== TG 59:2 ==

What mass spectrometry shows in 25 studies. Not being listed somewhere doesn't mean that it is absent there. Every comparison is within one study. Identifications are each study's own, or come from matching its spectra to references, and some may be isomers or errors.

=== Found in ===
  blood plasma (Homo sapiens)  5 studies
  liver (Mus musculus)  3 studies
  heart (Mus musculus)  2 studies
  blood plasma (Rattus norvegicus)  2 studies
  K562 cells (Homo sapiens)  1 study
  liver (Homo sapiens)  1 study
  HCT116 cells (Homo sapiens)  1 study
  intestinal lumen (Homo sapiens)  1 study
  stool (Homo sapiens)  1 study
  blood serum (Homo sapiens)  1 study
  Hep3B cells (Homo sapiens)  1 study
  sciatic nerve (Mus musculus)  1 study
  epididymal adipose tissue (Mus musculus)  1 study
  kidney (Mus musculus)  1 study
  lung airways (Mus musculus)  1 study
  inguinal adipose tissue (Mus musculus)  1 study
  perigonadal adipose tissue (Mus musculus)  1 study
  MC38 tumor (Mus musculus)  1 study
  visceral adipose tissue (Mus musculus)  1 study
  supraspinatus muscle (Rattus norvegicus)  1 study

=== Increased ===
  2 h after GLA-rich meal vs fasting baseline [blood plasma of healthy adults in a meal-challenge crossover study]: 2.8x (n=22)
  2 h after control fat meal vs fasting baseline [blood plasma of healthy adults in a meal-challenge crossover study]: 3.9x (n=20)
  2 h vs 0 h after a control-fat meal [blood plasma of healthy adult volunteers]: 3.6x (n=20)
  2 h after control fat meal vs before the meal [blood plasma of healthy adults]: 2.3x (n=20)
  2 h vs 0 h after control fat meal [blood plasma of healthy adults]: 3.2x (n=20)
  2 h after control fat meal vs baseline [blood plasma of healthy adult volunteers]: 2.5x (n=20)
  4 h after control fat meal vs baseline [blood plasma of healthy adult volunteers]: 2x (n=20)
  2 h vs 0 h after control fat meal [blood plasma of healthy adult humans]: 9.7x (n=20)
  4 h vs 0 h after control fat meal [blood plasma of healthy adult humans]: 6.7x (n=20)
  2 h vs 0 h after gamma-linolenic acid fat meal [blood plasma of healthy adult humans]: 4.1x (n=22)
  4 h after control fat meal vs before the meal [blood plasma of healthy adults]: 5.6x (n=20)
  2 h after GLA-rich borage oil meal vs before the meal [blood plasma of healthy adults]: 4.7x (n=22)
  after meal vs before meal, control low-fat diet [blood plasma of rats fed a low-fat control diet]: 2x (n=10)
  after meal vs before meal, high-fat diet [blood plasma of rats fed a high-fat diet]: 1.7x (n=10)
  outer layer of 3D spheroid vs 2D monolayer [human HCT 116 colon carcinoma cells]: 4.3x (n=4)
  60 days after rotator cuff tear vs before tear [left supraspinatus muscle of rats]: 24x (n=5)

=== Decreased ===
  lauric acid-rich diet vs normal chow, both with vehicle [plasma of female mice with experimental autoimmune encephalomyelitis]: 2.4x (n=9)
  house dust mite sensitization vs saline, filtered air [microdissected lung airways of adult male BALB/c mice]: 1.6x (n=8)